# Pyrococcus furiosus proteome after 2 h of severe heat shock versus unstressed cells

Cultures of the hyperthermophilic archaeon Pyrococcus furiosus, which normally grows near 100 °C, were exposed to severe heat shock for 2 hours and compared with unshocked cells. Small heat shock proteins and the thermosome are the main archaeal chaperones that respond to heat.

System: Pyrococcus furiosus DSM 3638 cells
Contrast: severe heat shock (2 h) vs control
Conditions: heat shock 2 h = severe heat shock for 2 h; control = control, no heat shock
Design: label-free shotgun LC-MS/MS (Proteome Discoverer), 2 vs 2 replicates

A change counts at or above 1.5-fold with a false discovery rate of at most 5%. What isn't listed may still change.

Of 837 proteins tested, 44 were higher and 70 lower in “heat shock 2 h” than in “control”.

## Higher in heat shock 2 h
PF0624 (hypothetical protein PF0624): 6.6x, 2/2 agree; PF1883 (small heat shock protein): 6.4x, 2/2 agree; PF0851 (iron-dependent repressor): 4.8x, 2/2 agree; PF1616 (myo-inositol-1-phosphate synthase): 3.7x, 2/2 agree; PF1482 (hypothetical protein PF1482): 3.3x, 2/2 agree; PF1243 (hypothetical protein PF1243): 2.8x, 2/2 agree; eIF1A (Translation initiation factor 1A): 2.7x, 2/2 agree; PF1278 (Dihydroneopterin monophosphate aldolase): 2.6x, 2/2 agree; PF1882 (Cell division control protein 48, AAA family): 2.4x, 2/2 agree; PF1381 (UPF0179 protein PF1381): 2.4x, 2/2 agree; PF1855 (Putative transcription-associated protein TFIIS): 2.2x, 2/2 agree; PF1042 (hypothetical protein PF1042): 2.2x, 2/2 agree; PF0060 (NOP5/NOP56 related protein): 2.1x, 2/2 agree; PF1199 (hypothetical protein PF1199): 2.1x, 2/2 agree; srp19 (Signal recognition particle 19 kDa protein): 2.1x, 2/2 agree; PF1932 (hypothetical protein PF1932): 2x, 2/2 agree; PF0963 (Cell division control protein 48, AAA family): 2x, 2/2 agree; PF2053 (Uncharacterized HTH-type transcriptional regulator PF2053): 2x, 2/2 agree.
nadB (L-aspartate oxidase): 2x, 2/2 agree; cobB (NAD-dependent protein deacylase): 2x, 2/2 agree; PF1286 (hypothetical protein PF1286): 1.8x, 2/2 agree; PF0501 (Nucleoside-triphosphatase THEP1): 1.8x, 2/2 agree; PF0273 (n-type ATP pyrophosphatase superfamily): 1.7x, 2/2 agree; PF1550 (hypothetical protein PF1550): 1.7x, 2/2 agree; PF1828 (hypothetical protein PF1828): 1.7x, 2/2 agree; PF1447 (NADH dehydrogenase subunit): 1.7x, 2/2 agree; PF0512 (hypothetical protein PF0512): 1.7x, 2/2 agree; cca (CCA-adding enzyme): 1.7x, 2/2 agree; PF1974 (thermosome, single subunit): 1.7x, 2/2 agree; PF1622 (n-type ATP pyrophosphatase superfamily): 1.7x, 2/2 agree; PF0165 (Hydrolase related to 2-haloalkanoic acid dehalogenase): 1.7x, 2/2 agree; PF1041 (hypothetical protein PF1041): 1.6x, 2/2 agree; PF1201 (hypothetical protein PF1201): 1.6x, 2/2 agree; dps (DNA protection during starvation protein): 1.6x, 2/2 agree; PF0739 (transcriptional regulatory protein, asnC family): 1.6x, 2/2 agree; nep1 (Ribosomal RNA small subunit methyltransferase Nep1): 1.6x, 2/2 agree.
PF0985 (hypothetical protein PF0985): 1.6x, 2/2 agree; PF1289 (molybdopterin biosynthesis protein MoeB): 1.6x, 2/2 agree; shyD (Sulfhydrogenase 2 subunit delta): 1.6x, 2/2 agree; samp2 (Small archaeal modifier protein 2): 1.6x, 2/2 agree; rfcL (Replication factor C large subunit): 1.5x, 2/2 agree; pyrD (Dihydroorotate dehydrogenase B (NAD(+)), catalytic subunit): 1.5x, 2/2 agree; egsA (Glycerol-1-phosphate dehydrogenase [NAD(P)+]): 1.5x, 2/2 agree; PF1638 (MEMO1 family protein PF1638): 1.5x, 2/2 agree.

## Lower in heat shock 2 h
PF0798 (Glycosyl transferase): 62x, 2/2 agree; ftsZ2 (Cell division protein FtsZ 2): 23x, 2/2 agree; PF1053 (aspartokinase II alpha subunit): 14x, 2/2 agree; PF1554 (hypothetical protein PF1554): 7.6x, 2/2 agree; argH (Argininosuccinate lyase): 7.4x, 2/2 agree; PF1605 (hypothetical protein PF1605): 5.7x, 2/2 agree; PF1229 (Glycosylase putative): 5.6x, 2/2 agree; PF2025 (hypothetical protein PF2025): 5.2x, 2/2 agree; PF0727 (hypothetical protein PF0727): 4.6x, 2/2 agree; PF0247 (putative hth transcription regulator): 4.2x, 2/2 agree; PF1972 (hypothetical protein PF1972): 4x, 2/2 agree; priL (DNA primase large subunit PriL): 3.4x, 2/2 agree; thrB (Homoserine kinase): 3.2x, 2/2 agree; PF0190 (hypothetical protein PF0190): 3.2x, 2/2 agree; PF2003 (glycerophosphodiester phosphodiesterase): 3.2x, 2/2 agree; PF0794 (UDP-N-acetylglucosamine 2-epimerase): 3.1x, 2/2 agree; PF1971 (Anaerobic ribonucleoside-triphosphate reductase): 3x, 2/2 agree; PF0261 (hypothetical protein PF0261): 2.9x, 2/2 agree; atpC (A-type ATP synthase subunit C): 2.8x, 2/2 agree; PF0096 (hypothetical protein PF0096): 2.6x, 2/2 agree; PF0144 (hypothetical protein PF0144): 2.5x, 2/2 agree; PF0791 (hypothetical protein PF0791): 2.5x, 2/2 agree; PF0367 (hypothetical protein PF0367): 2.5x, 2/2 agree; PF0704 (hypothetical protein PF0704): 2.3x, 2/2 agree; PF1022 (transcriptional regulatory protein, asnC family): 2.2x, 2/2 agree; PF1682 (Ribosomal protein S6 modification protein): 2.2x, 2/2 agree; smc (Chromosome partition protein Smc): 2.1x, 2/2 agree; PF0725 (hypothetical protein PF0725): 2.1x, 2/2 agree; PF1487 (Putative thiamin biosynthesis protein thiI): 2.1x, 2/2 agree; PF1249 (Putative ABC transporter (ATP-binding protein)): 2x, 2/2 agree.
PF1063 (hypothetical protein PF1063): 2x, 2/2 agree; rrp42 (Exosome complex component Rrp42): 2x, 2/2 agree; PF0125 (hypothetical protein PF0125): 2x, 2/2 agree; PF1411 (Dipeptide transport ATP-binding protein): 2x, 2/2 agree; PF0633 (hypothetical protein PF0633): 2x, 2/2 agree; lysK (Putative [LysW]-lysine/[LysW]-ornithine hydrolase): 2x, 2/2 agree; PF1441 (NADH dehydrogenase subunit): 1.9x, 2/2 agree; PF1954 (hypothetical protein PF1954): 1.9x, 2/2 agree; pgk2 (2-phosphoglycerate kinase): 1.9x, 2/2 agree; PF0202 (isocitrate dehydrogenase): 1.8x, 2/2 agree; speH (S-adenosylmethionine decarboxylase proenzyme): 1.8x, 2/2 agree; PF1209 (oligopeptide ABC transporter (oligopeptide-binding protein)): 1.8x, 2/2 agree; PF0399 (Member of s1p family of ribosomal proteins): 1.8x, 2/2 agree; PF0418 (methanol dehydrogenase regulatory protein): 1.8x, 2/2 agree; PF0995 (hypothetical protein PF0995): 1.8x, 2/2 agree; PF1913 (hypothetical protein PF1913): 1.8x, 2/2 agree; PF1453 (hypothetical protein PF1453): 1.8x, 2/2 agree; PF1394 (Phosphoglycerate dehydrogenase): 1.8x, 2/2 agree; PF0601 (hypothetical protein PF0601): 1.7x, 2/2 agree; PF0609 (hypothetical protein PF0609): 1.7x, 2/2 agree; PF0413 (hypothetical protein PF0413): 1.7x, 2/2 agree; PF0209 (Ribosomal protein S6 modification protein): 1.7x, 2/2 agree; PF0331 (Putative type II secretion system protein): 1.7x, 2/2 agree; rpo1C (DNA-directed RNA polymerase subunit Rpo1C): 1.7x, 2/2 agree; PF1586 (hydrogenase expression/formation protein): 1.7x, 2/2 agree; cmr1-2 (CRISPR system Cmr subunit Cmr1-2): 1.6x, 2/2 agree; PF0517 (methanol dehydrogenase regulatory protein): 1.6x, 2/2 agree; PF0498 (hypothetical protein PF0498): 1.6x, 2/2 agree; PF1634 (hypothetical protein PF1634): 1.6x, 2/2 agree; PF1774 (iron (III) ABC transporter, ATP-binding protein): 1.6x, 2/2 agree.
PF1483 (hypothetical protein PF1483): 1.6x, 2/2 agree; PF0670 (RNase L inhibitor): 1.6x, 2/2 agree; PF0116 (putative multiple sugar transport protein): 1.6x, 2/2 agree; PF0119 (putative perplasmic sugar binding protein): 1.5x, 2/2 agree; PF0695 (hypothetical protein PF0695): 1.5x, 2/2 agree; PF1364 (hypothetical protein PF1364): 1.5x, 2/2 agree; PF1604 (hypothetical protein PF1604): 1.5x, 2/2 agree; PF0483 (hypothetical protein PF0483): 1.5x, 2/2 agree; glmS (Glutamine--fructose-6-phosphate aminotransferase [isomerizing]): 1.5x, 2/2 agree; PF1964 (hypothetical protein PF1964): 1.5x, 2/2 agree.

The small heat shock protein PF1883 rises 6.4-fold, alongside the thermosome, CDC48-family AAA ATPases and the DNA-protecting ferritin-like protein Dps. Myo-inositol-1-phosphate synthase, which feeds synthesis of the thermoprotective solute di-myo-inositol phosphate, is up 3.7-fold. A glycosyl transferase (PF0798), FtsZ2 and aspartokinase show the largest drops.